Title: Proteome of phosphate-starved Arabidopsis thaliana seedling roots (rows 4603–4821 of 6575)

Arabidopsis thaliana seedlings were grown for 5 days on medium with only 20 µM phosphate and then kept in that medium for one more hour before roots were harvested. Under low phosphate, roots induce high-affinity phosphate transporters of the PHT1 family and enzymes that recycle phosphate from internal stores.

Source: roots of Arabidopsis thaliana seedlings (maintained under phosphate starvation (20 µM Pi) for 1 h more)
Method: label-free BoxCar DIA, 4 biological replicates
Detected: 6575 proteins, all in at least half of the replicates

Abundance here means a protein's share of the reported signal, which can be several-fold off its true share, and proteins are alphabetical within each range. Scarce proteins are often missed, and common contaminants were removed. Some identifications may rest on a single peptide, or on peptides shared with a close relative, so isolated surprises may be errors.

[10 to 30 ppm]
Symbol	Accession	Name
ABCG32	O81016	ABC transporter G family member 32
ACBP2	Q9STP8	Acyl-CoA-binding domain-containing protein 2
AHL	Q38945	3',5'-bisphosphate nucleotidase AHL
AHL1	Q8VYJ2	AT-hook motif nuclear-localized protein 1
AHL13	Q940I0	AT-hook motif nuclear-localized protein 13
AHL23	O23620	AT-hook motif nuclear-localized protein 23
AK2	O23653	Aspartokinase 2, chloroplastic
ALA4	Q9LNQ4	Probable phospholipid-transporting ATPase 4
AMC6	O64519	Metacaspase-6
AMI1	Q9FR37	Amidase 1
AN	O23702	C-terminal binding protein AN
APEM9	Q8W4B2	Protein APEM9
APUM24	Q9LRZ3	Pumilio homolog 24
ARASP	O80885	Membrane metalloprotease ARASP, chloroplastic
ARD1	O48707	Acireductone dioxygenase 1
ASMT	Q9T003	Acetylserotonin O-methyltransferase
ASN2	Q9LV77	Asparagine synthetase [glutamine-hydrolyzing] 2
At1g06640	Q9C5K7	1-aminocyclopropane-1-carboxylate oxidase homolog 2
At1g08940	O04035	Phosphoglycerate mutase-like protein AT74H
At1g16905	AT1G16905	(thale cress) hypothetical protein
At1g18060	AT1G18060	Uncharacterized protein
At1g19600	AT1G19600	At1g19600
At1g21680	AT1G21680	DPP6 N-terminal domain-like protein
At1g22970	AT1G22970	Cyclin-D1-binding protein
AT1G24560.1	AT1G24560.1	
AT1G24800.1	AT1G24800.1	
At1g29320	AT1G29320	At1g29320
At1g33810	AT1G33810	Uncharacterized protein
AT1G34540.1	AT1G34540.1	
At1g42480	AT1G42480	TLR4 regulator/MIR-interacting MSAP protein
At1g44835	AT1G44835	YbaK/aminoacyl-tRNA synthetase-associated domain-containing protein
At1g48970	AT1G48970	Translation initiation factor eIF2B subunit delta
At1g50920	Q9C6I8	Nucleolar GTP-binding protein 1
At1g51560	AT1G51560	CREG-like beta-barrel domain-containing protein
At1g52420	AT1G52420	(thale cress) hypothetical protein
At1g52780	AT1G52780	RING-type E3 ubiquitin transferase
At1g54290/At4g27130	Q94JV4	Protein translation factor SUI1 homolog 2
At1g55090	Q9C723	Glutamine-dependent NAD(+) synthetase
At1g64710	Q8VZ49	Alcohol dehydrogenase-like 4
At1g64760	Q6NKW9	Glucan endo-1,3-beta-glucosidase 8
At1g65560	AT1G65560	Zinc-binding dehydrogenase family protein
At1g68410	Q9M9C6	Probable protein phosphatase 2C 15
At1g71850	AT1G71850	F14O23.23 protein
At1g77670	AT1G77670	At1g77670
At2g02160	Q9ZUM0	Zinc finger CCCH domain-containing protein 17
At2g03640	AT2G03640	At2g03640
At2g23120	AT2G23120	Expressed protein
At2g23820	AT2G23820	5'-deoxynucleotidase
At2g28360	AT2G28360	SIT4 phosphatase-associated family protein
At2g32170	AT2G32170	Uncharacterized protein At2g32170
At2g37660	O80934	Uncharacterized protein At2g37660, chloroplastic
At2g43540	AT2G43540	At2g43540
At2g44870	AT2G44870	Expressed protein
AT3G05000.1	AT3G05000.1	
At3g05070	AT3G05070	At3g05070
At3g05170	Q9MAA2	Phosphoglycerate mutase-like protein AT74
At3g08680	Q9C9Y8	Probable inactive receptor kinase At3g08680
At3g11320/At5g05820	Q5XF09	Probable sugar phosphate/phosphate translocator At3g11320
At3g11560	AT3G11560	Uncharacterized protein At3g11560
At3g16760	AT3G16760	At3g16760
At3g18270	AT3G18270	Dipeptide epimerase
At3g23180	AT3G23180	HR-like lesion-inducing protein
AT3G24200.1	AT3G24200.1	
At3g25820	AT3G25820	AT3G25820 protein
At3g32040	Q9LHR4	Geranylgeranyl pyrophosphate synthase 12, chloroplastic
At3g50300	AT3G50300	HXXXD-type acyl-transferase family protein
At3g53980	AT3G53980	(thale cress) hypothetical protein
At3g61270	AT3G61270	Glycosyl transferase CAP10 domain-containing protein
At3g62370	AT3G62370	AT3G62370 protein
At3g63000	Q9LYC2	NPL4-like protein 1
At4g01450	Q9M129	WAT1-related protein At4g01450
At4g10280	AT4G10280	(thale cress) hypothetical protein
At4g12300	AT4G12300	Cytochrome P450
At4g21570	AT4G21570	Organic solute transporter ostalpha protein (DUF300)
At4g30310	AT4G30310	FGGY carbohydrate kinase domain-containing protein
At4g34950	AT4G34950	Uncharacterized protein
At4g36440	AT4G36440	G-protein coupled receptor
At4g36750	O23207	Probable NAD(P)H dehydrogenase (quinone) FQR1-like 2
At5g10050	AT5G10050	3-oxoacyl-[acyl-carrier-protein] reductase
At5g11340	AT5G11340	Acyl-CoA N-acyltransferases (NAT) superfamily protein
At5g11500	AT5G11500	NFACT RNA-binding domain-containing protein
At5g15640	AT5G15640	Mitochondrial substrate carrier family protein
At5g16150	Q56ZZ7	Plastidic glucose transporter 4
At5g16730	Q9LFE4	WEB family protein At5g16730, chloroplastic
At5g22100	Q9C578	Probable RNA 3'-terminal phosphate cyclase-like protein
At5g24810	AT5G24810	ABC1 family protein
At5g28830	AT5G28830	Calcium-binding EF hand family protein
AT5G36700.1	AT5G36700.1	
AT5G50530.1	AT5G50530.1	
At5g53860	AT5G53860	Uncharacterized protein At5g53860
At5g53970	Q9FN30	Probable aminotransferase TAT2
AT5G54100.1	AT5G54100.1	
At5g56590	Q9FJU9	Glucan endo-1,3-beta-glucosidase 13
At5g58950	AT5G58950	At5g58950
At5g59960	AT5G59960	K-stimulated pyrophosphate-energized sodium pump protein
At5g60700	AT5G60700	(thale cress) hypothetical protein
At5g64030	Q8L7V3	Probable methyltransferase PMT26
At5g64816	Q8L8Q8	Uncharacterized protein At5g64816
At5g65240	C0LGX1	Probable LRR receptor-like serine/threonine-protein kinase At5g65240
At5g66550	AT5G66550	Maf-like protein
ATG13B	F4J8V5	Autophagy-related protein 13b
ATJ2	P42825	Chaperone protein dnaJ 2
ATX1	Q94BT9	Copper transport protein ATX1
AXR1	P42744	NEDD8-activating enzyme E1 regulatory subunit AXR1
BPM4	Q9SRV1	BTB/POZ and MATH domain-containing protein 4
BSK1	Q944A7	Serine/threonine-protein kinase BSK1
BSK6	Q9M324	Serine/threonine-protein kinase BSK6
CALS9	Q9SFU6	Callose synthase 9
CEL3	Q9C9H5	Endoglucanase 9
CER2	Q39048	Protein ECERIFERUM 2
CHMP1A	Q8LE58	ESCRT-related protein CHMP1A
CHR12	F4J9M5	Probable ATP-dependent DNA helicase CHR12
CINV2	Q67XD9	Alkaline/neutral invertase CINV2
CLPB1	P42730	Chaperone protein ClpB1
CLPP3	Q9SXJ6	ATP-dependent Clp protease proteolytic subunit 3, chloroplastic
CLPT1	Q93WL3	ATP-dependent Clp protease ATP-binding subunit CLPT1, chloroplastic
CRY1	Q43125	Cryptochrome-1
CUL3B	Q9C9L0	Cullin-3B
CWINV3	Q67XZ3	Beta-fructofuranosidase, insoluble isoenzyme CWINV3
CYP40	Q9C566	Peptidyl-prolyl cis-trans isomerase CYP40
CYP710A4	Q9ZV28	Cytochrome P450 710A4
CYP71B26	Q9LTL0	Cytochrome P450 71B26
DEGP1	O22609	Protease Do-like 1, chloroplastic
DET2	Q38944	Steroid 5-alpha-reductase DET2
DHAPRD	Q9SCX9	Glycerol-3-phosphate dehydrogenase [NAD(+)] 1, chloroplastic
DIR16	Q7Y225	Dirigent protein 16
DRP1E	Q9FNX5	Phragmoplastin DRP1E
DTX46	Q8W4G3	Protein DETOXIFICATION 46, chloroplastic
EDR2	F4JSE7	Protein ENHANCED DISEASE RESISTANCE 2
EXO70B2	Q9LMJ4	Exocyst complex component EXO70B2
EXPA11	Q9LNU3	Expansin-A11
FAB1D	Q9XID0	Putative 1-phosphatidylinositol-3-phosphate 5-kinase FAB1D
FPP6	Q9C698	Filament-like plant protein 6
FTSH11	Q9FGM0	ATP-dependent zinc metalloprotease FTSH 11, chloroplastic/mitochondrial
GAUT6/GAUT5	Q9M9Y5	Probable galacturonosyltransferase 6
GBSS1	Q9MAQ0	Granule-bound starch synthase 1, chloroplastic/amyloplastic
GET3D	Q6DYE4	ATPase GET3D, chloroplastic
GFS12	F4JY12	Protein GFS12
GPAT4	Q9LMM0	Glycerol-3-phosphate 2-O-acyltransferase 4
GPP2	Q8VZP1	(DL)-glycerol-3-phosphatase 2
GSTU14	Q9FUT1	Glutathione S-transferase U14
HPAT1	Q8W4E6	Hydroxyproline O-arabinosyltransferase 1
HSFA1D/HSFA1E/HSFA1A/…	Q9LQM7	Heat stress transcription factor A-1d
INVD	F4I2X9	Probable alkaline/neutral invertase D
JAL11	Q5XF82	Jacalin-related lectin 11
JAL8	F4IB94	Jacalin-related lectin 8
KAI2	Q9SZU7	Probable esterase KAI2
KAT3	P92960	Potassium channel KAT3
KIN13B	Q940Y8	Kinesin-like protein KIN-13B
LFR	Q9LS90	Armadillo repeat-containing protein LFR
LPR2	Q949X9	Multicopper oxidase LPR2
LTO1	Q8L540	Thiol-disulfide oxidoreductase LTO1
MCTP5	Q9LXU2	Multiple C2 domain and transmembrane region protein 5
MLO6	Q94KB7	MLO-like protein 6
MOR1	Q94FN2	Protein MOR1
MSL2	Q56X46	Mechanosensitive ion channel protein 2, chloroplastic
MSL6	Q9SYM1	Mechanosensitive ion channel protein 6
MTA	O82486	N(6)-adenosine-methyltransferase MT-A70-like
MTERF4	Q9ZT96	Transcription termination factor MTERF4, chloroplastic
MYOB1	F4HXQ7	Myosin-binding protein 1
NET4B	Q84VY2	Protein NETWORKED 4B
NPF5.13	Q0WSZ6	Protein NRT1/ PTR FAMILY 5.13
NUDT20	Q8VXZ0	Nudix hydrolase 20, chloroplastic
PBL15	Q9SY91	Probable serine/threonine-protein kinase PBL15
PCMP-E67	Q9C9I6	Pentatricopeptide repeat-containing protein At1g71490
PCR2	Q9LQU4	Protein PLANT CADMIUM RESISTANCE 2
PER49	O23237	Peroxidase 49
PERK1	Q9LV48	Proline-rich receptor-like protein kinase PERK1
PHR2	Q8LB72	Blue-light photoreceptor PHR2
PIE1	Q7X9V2	Protein PHOTOPERIOD-INDEPENDENT EARLY FLOWERING 1
PIP1.4	Q39196	Probable aquaporin PIP1-4
PIP2-6	Q9ZV07	Probable aquaporin PIP2-6
PIRL4	Q9SVW8	Plant intracellular Ras-group-related LRR protein 4
PLA1	F4HX15	Phospholipase A I
PME20	O22256	Probable pectinesterase/pectinesterase inhibitor 20
PP2A15	Q9LF92	F-box protein PP2-A15
PP2A4	P48578	Serine/threonine-protein phosphatase PP2A-4 catalytic subunit
PRF3	Q9FE63	Profilin-3
PRORP3	F4JKB6	Proteinaceous RNase P 3
PRP38	Q8LB54	Pre-mRNA-splicing factor 38
PS2	Q67YC0	Inorganic pyrophosphatase 1
psbA	P83755	Photosystem II protein D1
PUX11	Q9ZW74	Plant UBX domain-containing protein 11
PYRD	P32746	Dihydroorotate dehydrogenase (quinone), mitochondrial
QSOX2	Q9ZU40	Sulfhydryl oxidase 2
RABG3E	Q9XI98	Ras-related protein RABG3e
RH52	Q9M2F9	DEAD-box ATP-dependent RNA helicase 52
RLF	Q9LXD1	Cytochrome b5 domain-containing protein RLF
RNS3	P42815	Ribonuclease 3
RPL10	Q9FY50	Large ribosomal subunit protein uL10c
rpl20	P56794	Large ribosomal subunit protein bL20c
RPL21M	Q8L9A0	Large ribosomal subunit protein bL21m
RPL27	Q9FLN4	Large ribosomal subunit protein bL27c
RPL7D	Q9LHP1	Large ribosomal subunit protein uL30w
rps8	P56801	Small ribosomal subunit protein uS8c
RTNLB14	A2RVT6	Reticulon-like protein B14
SCL30	Q8L3X8	Serine/arginine-rich SC35-like splicing factor SCL30
SHM1	Q9SZJ5	Serine hydroxymethyltransferase 1, mitochondrial
SOT12	P52839	Cytosolic sulfotransferase 12
SRP-54C	P49967	Signal recognition particle subunit SRP54 3
STR2	Q24JL3	Thiosulfate/3-mercaptopyruvate sulfurtransferase 2
SURF1	Q9SE51	Surfeit locus protein 1
SYP122	Q9SVC2	Syntaxin-122
THAL	Q8L3P4	Protein THALLO
THO2	F4IAT2	THO complex subunit 2
TIM44-2	Q5XF06	Mitochondrial import inner membrane translocase subunit TIM44-2
TIM8	Q9XGY4	Mitochondrial import inner membrane translocase subunit TIM8
TNO1	F4I9A2	Trans-Golgi network-localized SYP41-interacting protein 1
TOM20-2	P82873	Mitochondrial import receptor subunit TOM20-2
TOPP4	P48484	Serine/threonine-protein phosphatase PP1 isozyme 4
TPS09	Q8L7G4	Terpenoid synthase 9
UCC3	Q96316	Uclacyanin-3
URH1	Q9SJM7	Uridine nucleosidase 1
UTR2	Q29Q28	UDP-galactose/UDP-glucose transporter 2
VDE1	Q39249	Violaxanthin de-epoxidase, chloroplastic
VHA-B1	P11574	V-type proton ATPase subunit B1
XEG113	Q8VXZ5	Arabinosyltransferase XEG113
YAK1	Q8RWH3	Dual specificity protein kinase YAK1 homolog
ZEU1	Q0WW55	Thymidylate kinase